**LOC106590208 Carbonic anhydrase, Salmo salar**

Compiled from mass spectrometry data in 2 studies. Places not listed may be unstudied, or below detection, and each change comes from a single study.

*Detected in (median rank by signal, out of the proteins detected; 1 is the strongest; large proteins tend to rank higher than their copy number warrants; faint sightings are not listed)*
  cerebellum | #140 of 9300 (1 study)
  optic tectum | #160 of 9400 (1 study)
  medulla oblongata | #200 of 9100 (1 study)
  telencephalon | #270 of 9700 (1 study)
  foodcrust | #73 of 190 (1 study)
  pituitary gland | #770 of 9400 (1 study)